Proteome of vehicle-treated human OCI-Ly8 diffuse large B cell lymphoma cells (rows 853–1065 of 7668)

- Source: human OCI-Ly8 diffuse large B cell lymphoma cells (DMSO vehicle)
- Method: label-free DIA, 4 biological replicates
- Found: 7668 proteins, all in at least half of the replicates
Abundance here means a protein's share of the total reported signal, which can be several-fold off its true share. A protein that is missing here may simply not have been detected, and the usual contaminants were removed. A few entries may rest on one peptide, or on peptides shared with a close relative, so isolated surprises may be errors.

rank	gene	description	abundance (%)	detected in
853	RPIA	Ribose-5-phosphate isomerase	0.018	4/4
854	LYPLA1	Acyl-protein thioesterase 1	0.018	4/4
855	TRA2A	Transformer-2 protein homolog alpha	0.018	4/4
856	SRRT	Serrate RNA effector molecule homolog	0.018	4/4
857	SEC62	Translocation protein SEC62	0.017	4/4
858	PDHA1/PDHA2	Pyruvate dehydrogenase E1 component subunit alpha, somatic form, mitochondrial	0.017	4/4
859	APRT	Adenine phosphoribosyltransferase	0.017	4/4
860	GOT1	Aspartate aminotransferase, cytoplasmic	0.017	4/4
861	LGALS9/LGALS9B/LGALS9C	Galectin-9	0.017	4/4
862	ZC3HAV1	Zinc finger CCCH-type antiviral protein 1	0.017	4/4
863	PES1	Pescadillo homolog	0.017	4/4
864	CARHSP1	Calcium-regulated heat-stable protein 1	0.017	4/4
865	NUP210	Nuclear pore membrane glycoprotein 210	0.017	4/4
866	IQGAP1	Ras GTPase-activating-like protein IQGAP1	0.017	4/4
867	TCOF1	Treacle protein	0.017	4/4
868	PSMD12	26S proteasome non-ATPase regulatory subunit 12	0.017	4/4
869	PSMC6	26S proteasome regulatory subunit 10B	0.017	4/4
870	NPEPPS	Puromycin-sensitive aminopeptidase	0.017	4/4
871	HLA-DPB1/HLA-DRB1	HLA class II histocompatibility antigen, DP beta 1 chain	0.017	4/4
872	MARS1	Methionine--tRNA ligase, cytoplasmic	0.017	4/4
873	POLR2E	DNA-directed RNA polymerases I, II, and III subunit RPABC1	0.017	4/4
874	SPN	Leukosialin	0.017	4/4
875	DDB1	DNA damage-binding protein 1	0.017	4/4
876	DDX27	Probable ATP-dependent RNA helicase DDX27	0.017	4/4
877	NAA15/NAA16	N-alpha-acetyltransferase 15, NatA auxiliary subunit	0.017	4/4
878	RECQL	ATP-dependent DNA helicase Q1	0.017	4/4
879	NDUFV2	NADH dehydrogenase [ubiquinone] flavoprotein 2, mitochondrial	0.017	4/4
880	IFI16/PYHIN1	Gamma-interferon-inducible protein 16	0.017	4/4
881	HSD17B12	Very-long-chain 3-oxoacyl-CoA reductase	0.017	4/4
882	HPRT1	Hypoxanthine-guanine phosphoribosyltransferase	0.017	4/4
883	EIF3A	Eukaryotic translation initiation factor 3 subunit A	0.017	4/4
884	KHSRP	Far upstream element-binding protein 2	0.017	4/4
885	PEG10	Retrotransposon-derived protein PEG10	0.017	4/4
886	SRP9	Signal recognition particle 9 kDa protein	0.017	4/4
887	SF3B1	Splicing factor 3B subunit 1	0.017	4/4
888	KIAA2013	Uncharacterized protein KIAA2013	0.017	4/4
889	SNRPD2	Small nuclear ribonucleoprotein Sm D2	0.017	4/4
890	FAF1	FAS-associated factor 1	0.017	4/4
891	SF3B4	Splicing factor 3B subunit 4	0.017	4/4
892	DCTN1	Dynactin subunit 1	0.017	4/4
893	LARS1	Leucine--tRNA ligase, cytoplasmic	0.017	4/4
894	SNX12	Sorting nexin-12	0.016	4/4
895	RPN2	Dolichyl-diphosphooligosaccharide--protein glycosyltransferase subunit 2	0.016	4/4
896	UNC45A	Protein unc-45 homolog A	0.016	4/4
897	CHAMP1	Chromosome alignment-maintaining phosphoprotein 1	0.016	4/4
898	IKZF3/IKZF1/IKZF2/…	Zinc finger protein Aiolos	0.016	4/4
899	VBP1	Prefoldin subunit 3	0.016	4/4
900	ATXN2L/ATXN2	Ataxin-2-like protein	0.016	4/4
901	NPM3	Nucleoplasmin-3	0.016	4/4
902	STX12	Syntaxin-12	0.016	4/4
903	SRPRA	Signal recognition particle receptor subunit alpha	0.016	4/4
904	GRK2	Beta-adrenergic receptor kinase 1	0.016	4/4
905	PSMD6	26S proteasome non-ATPase regulatory subunit 6	0.016	4/4
906	SPTBN1	Spectrin beta chain, non-erythrocytic 1	0.016	4/4
907	ERP29	Endoplasmic reticulum resident protein 29	0.016	4/4
908	CARD11	Caspase recruitment domain-containing protein 11	0.016	4/4
909	PPP6C	Serine/threonine-protein phosphatase 6 catalytic subunit	0.016	4/4
910	CYC1	Cytochrome c1, heme protein, mitochondrial	0.016	4/4
911	ELOC	Elongin-C	0.016	4/4
912	UPF1	Regulator of nonsense transcripts 1	0.016	4/4
913	FXR1	RNA-binding protein FXR1	0.016	4/4
914	PDXK	Pyridoxal kinase	0.016	4/4
915	NAA10/NAA11	N-alpha-acetyltransferase 10	0.016	4/4
916	SDHA	Succinate dehydrogenase [ubiquinone] flavoprotein subunit, mitochondrial	0.016	4/4
917	MIA2	Melanoma inhibitory activity protein 2	0.016	4/4
918	RCC2	Protein RCC2	0.016	4/4
919	PYM1	Partner of Y14 and mago	0.016	4/4
920	GRHPR	Glyoxylate reductase/hydroxypyruvate reductase	0.016	4/4
921	G6PD	Glucose-6-phosphate 1-dehydrogenase	0.016	4/4
922	SRM	Spermidine synthase	0.016	4/4
923	MKI67	Proliferation marker protein Ki-67	0.016	4/4
924	UGDH	UDP-glucose 6-dehydrogenase	0.016	4/4
925	AKAP13	A-kinase anchor protein 13	0.016	4/4
926	CBR1	Carbonyl reductase [NADPH] 1	0.016	4/4
927	BCLAF1	Bcl-2-associated transcription factor 1	0.016	4/4
928	UQCRB	Cytochrome b-c1 complex subunit 7	0.016	4/4
929	CDV3	Protein CDV3 homolog	0.016	4/4
930	GGCT	Gamma-glutamylcyclotransferase	0.016	4/4
931	DDX24	ATP-dependent RNA helicase DDX24	0.016	4/4
932	PFAS	Phosphoribosylformylglycinamidine synthase	0.016	4/4
933	REPS1	RalBP1-associated Eps domain-containing protein 1	0.016	4/4
934	RAE1	mRNA export factor RAE1	0.016	4/4
935	AIMP1	Aminoacyl tRNA synthase complex-interacting multifunctional protein 1	0.016	4/4
936	IDH3B	Isocitrate dehydrogenase [NAD] subunit beta, mitochondrial	0.016	4/4
937	PICALM	Phosphatidylinositol-binding clathrin assembly protein	0.015	4/4
938	ATP5MK	ATP synthase F(0) complex subunit k, mitochondrial	0.015	4/4
939	CD47	Leukocyte surface antigen CD47	0.015	4/4
940	PFKM	ATP-dependent 6-phosphofructokinase, muscle type	0.015	4/4
941	GM2A	Ganglioside GM2 activator	0.015	4/4
942	FKBP5	Peptidyl-prolyl cis-trans isomerase FKBP5	0.015	4/4
943	FARSA	Phenylalanine--tRNA ligase alpha subunit	0.015	4/4
944	NNT	NAD(P) transhydrogenase, mitochondrial	0.015	4/4
945	SAFB2/SAFB	Scaffold attachment factor B2	0.015	4/4
946	BRIX1	Ribosome biogenesis protein BRX1 homolog	0.015	4/4
947	GOLPH3	Golgi phosphoprotein 3	0.015	4/4
948	PSMD8	26S proteasome non-ATPase regulatory subunit 8	0.015	4/4
949	PRMT5	Protein arginine N-methyltransferase 5	0.015	4/4
950	EIF4A2	Eukaryotic initiation factor 4A-II	0.015	4/4
951	GCN1	Stalled ribosome sensor GCN1	0.015	4/4
952	TTI1	TELO2-interacting protein 1 homolog	0.015	4/4
953	PSMD4	26S proteasome non-ATPase regulatory subunit 4	0.015	4/4
954	DCK	Deoxycytidine kinase	0.015	4/4
955	ANXA7	Annexin A7	0.015	4/4
956	DNAJA2	DnaJ homolog subfamily A member 2	0.015	4/4
957	VPS29	Vacuolar protein sorting-associated protein 29	0.015	4/4
958	UBE2M	NEDD8-conjugating enzyme Ubc12	0.015	4/4
959	CHMP4B	Charged multivesicular body protein 4b	0.015	4/4
960	PFKL	ATP-dependent 6-phosphofructokinase, liver type	0.015	4/4
961	ADAR	Double-stranded RNA-specific adenosine deaminase	0.015	4/4
962	TMEM30A	Cell cycle control protein 50A	0.015	4/4
963	HSP90AB2P	Putative heat shock protein HSP 90-beta 2	0.015	2/4
964	HMOX2	Heme oxygenase 2	0.015	4/4
965	CUL1	Cullin-1	0.015	4/4
966	SNRPF	Small nuclear ribonucleoprotein F	0.015	4/4
967	TPD52	Tumor protein D52	0.015	4/4
968	CAPZB	F-actin-capping protein subunit beta	0.015	4/4
969	EIF4E	Eukaryotic translation initiation factor 4E	0.015	4/4
970	TP53	Cellular tumor antigen p53	0.015	4/4
971	RIC8A	Chaperone Ric-8A	0.015	4/4
972	PSPH	Phosphoserine phosphatase	0.015	4/4
973	SCO1	Protein SCO1 homolog, mitochondrial	0.015	4/4
974	OXCT1	Succinyl-CoA:3-ketoacid coenzyme A transferase 1, mitochondrial	0.015	4/4
975	CSNK2B	Casein kinase II subunit beta	0.015	4/4
976	DDX19A/DDX19B	ATP-dependent RNA helicase DDX19A	0.015	4/4
977	UCHL5	Ubiquitin carboxyl-terminal hydrolase isozyme L5	0.015	4/4
978	UFM1	Ubiquitin-fold modifier 1	0.015	4/4
979	GAR1	H/ACA ribonucleoprotein complex subunit 1	0.015	4/4
980	CDK1	Cyclin-dependent kinase 1	0.014	4/4
981	RPF2	Ribosome production factor 2 homolog	0.014	4/4
982	NDUFS1	NADH-ubiquinone oxidoreductase 75 kDa subunit, mitochondrial	0.014	4/4
983	SLC2A5	Solute carrier family 2, facilitated glucose transporter member 5	0.014	4/4
984	SPTLC1	Serine palmitoyltransferase 1	0.014	4/4
985	NMT1	Glycylpeptide N-tetradecanoyltransferase 1	0.014	4/4
986	MAP1LC3A/MAP1LC3B2/MAP1LC3B	Microtubule-associated protein 1 light chain 3 alpha	0.014	4/4
987	VRK1	Serine/threonine-protein kinase VRK1	0.014	4/4
988	MAGOH/MAGOHB	Protein mago nashi homolog	0.014	4/4
989	CALM1/CALM2/CALM3	Calmodulin-1	0.014	4/4
990	LPXN	Leupaxin	0.014	4/4
991	GLOD4	Glyoxalase domain-containing protein 4	0.014	4/4
992	SEC22B	Vesicle-trafficking protein SEC22b	0.014	4/4
993	TBC1D9B	TBC1 domain family member 9B	0.014	4/4
994	PPP4R3A/PPP4R3B	Serine/threonine-protein phosphatase 4 regulatory subunit 3A	0.014	4/4
995	LSM4	U6 snRNA-associated Sm-like protein LSm4	0.014	4/4
996	ATP5MF	ATP synthase F(0) complex subunit f, mitochondrial	0.014	4/4
997	ATRX	Transcriptional regulator ATRX	0.014	4/4
998	RCOR3	REST corepressor 3	0.014	4/4
999	PSMB10	Proteasome subunit beta type-10	0.014	4/4
1000	BCAT1	Branched-chain-amino-acid aminotransferase, cytosolic	0.014	4/4
1001	BYSL	Bystin	0.014	4/4
1002	TOMM40	Mitochondrial import receptor subunit TOM40 homolog	0.014	4/4
1003	PSMG1	Proteasome assembly chaperone 1	0.014	4/4
1004	RNPS1	RNA-binding protein with serine-rich domain 1	0.014	4/4
1005	SMARCA4/SMARCA2	SWI/SNF-related matrix-associated actin-dependent regulator of chromatin subfamily A member 4	0.014	4/4
1006	CLUH	Clustered mitochondria protein homolog	0.014	4/4
1007	VCL	Vinculin	0.014	4/4
1008	SYK	Tyrosine-protein kinase SYK	0.014	4/4
1009	SRP54	Signal recognition particle subunit SRP54	0.014	4/4
1010	CAPN1	Calpain-1 catalytic subunit	0.014	4/4
1011	DTYMK	Thymidylate kinase	0.014	4/4
1012	TOMM70	Mitochondrial import receptor subunit TOM70	0.014	4/4
1013	PUF60	Poly(U)-binding-splicing factor PUF60	0.014	4/4
1014	PDCD10	Programmed cell death protein 10	0.014	4/4
1015	BUD13	BUD13 homolog	0.014	4/4
1016	MCCC2	Methylcrotonoyl-CoA carboxylase beta chain, mitochondrial	0.014	4/4
1017	TRIR	Telomerase RNA component interacting RNase	0.014	4/4
1018	STIM1	Stromal interaction molecule 1	0.014	4/4
1019	ABCB6	ATP-binding cassette sub-family B member 6	0.014	4/4
1020	PSMG2	Proteasome assembly chaperone 2	0.014	4/4
1021	TTLL12	Tubulin--tyrosine ligase-like protein 12	0.014	4/4
1022	NDUFAF2	NADH dehydrogenase [ubiquinone] 1 alpha subcomplex assembly factor 2	0.014	4/4
1023	COX15	Heme A synthase COX15	0.014	4/4
1024	SLC43A3	Equilibrative nucleobase transporter 1	0.014	4/4
1025	UHRF1	E3 ubiquitin-protein ligase UHRF1	0.014	4/4
1026	NAMPT	Nicotinamide phosphoribosyltransferase	0.014	4/4
1027	IMPDH1	Inosine-5'-monophosphate dehydrogenase 1	0.014	4/4
1028	BOP1	Ribosome biogenesis protein BOP1	0.014	4/4
1029	DKC1	H/ACA ribonucleoprotein complex subunit DKC1	0.014	4/4
1030	SLC1A5	Neutral amino acid transporter B(0)	0.014	4/4
1031	DECR1	2,4-dienoyl-CoA reductase [(3E)-enoyl-CoA-producing], mitochondrial	0.014	4/4
1032	STT3A	Dolichyl-diphosphooligosaccharide--protein glycosyltransferase subunit STT3A	0.014	4/4
1033	TMEM33	Transmembrane protein 33	0.014	4/4
1034	GYG1	Glycogenin-1	0.014	4/4
1035	PPID	Peptidyl-prolyl cis-trans isomerase D	0.014	4/4
1036	FAM162A	Protein FAM162A	0.014	4/4
1037	FKBP11	Peptidyl-prolyl cis-trans isomerase FKBP11	0.014	4/4
1038	STK4/STK3	Serine/threonine-protein kinase 4	0.013	4/4
1039	BCAP31	B-cell receptor-associated protein 31	0.013	4/4
1040	CDC40	Pre-mRNA-processing factor 17	0.013	4/4
1041	DYNLL1/DYNLL2	Dynein light chain 1, cytoplasmic	0.013	4/4
1042	POLE3	DNA polymerase epsilon subunit 3	0.013	4/4
1043	SORD	Sorbitol dehydrogenase	0.013	4/4
1044	KIF11	Kinesin-like protein KIF11	0.013	4/4
1045	ACOT7	Cytosolic acyl coenzyme A thioester hydrolase	0.013	4/4
1046	HYPK	Huntingtin-interacting protein K	0.013	4/4
1047	SAFB	Scaffold attachment factor B1	0.013	4/4
1048	IKZF1	DNA-binding protein Ikaros	0.013	4/4
1049	MTA2	Metastasis-associated protein MTA2	0.013	4/4
1050	SMC1A	Structural maintenance of chromosomes protein 1A	0.013	4/4
1051	RBM39	RNA-binding protein 39	0.013	4/4
1052	CARS1	Cysteine--tRNA ligase, cytoplasmic	0.013	4/4
1053	HMGCS1	Hydroxymethylglutaryl-CoA synthase, cytoplasmic	0.013	4/4
1054	AHCYL1/AHCYL2	S-adenosylhomocysteine hydrolase-like protein 1	0.013	4/4
1055	NUP54	Nucleoporin p54	0.013	4/4
1056	TMEM205	Transmembrane protein 205	0.013	4/4
1057	CPSF7	Cleavage and polyadenylation specificity factor subunit 7	0.013	4/4
1058	EIF4G2	Eukaryotic translation initiation factor 4 gamma 2	0.013	4/4
1059	SMC2	Structural maintenance of chromosomes protein 2	0.013	4/4
1060	NDUFS3	NADH dehydrogenase [ubiquinone] iron-sulfur protein 3, mitochondrial	0.013	4/4
1061	EIF5	Eukaryotic translation initiation factor 5	0.013	4/4
1062	NUDT5	ADP-sugar pyrophosphatase	0.013	4/4
1063	TXNDC5	Thioredoxin domain-containing protein 5	0.013	4/4
1064	RBM34	RNA-binding protein 34	0.013	4/4
1065	CKAP5	Cytoskeleton-associated protein 5	0.013	4/4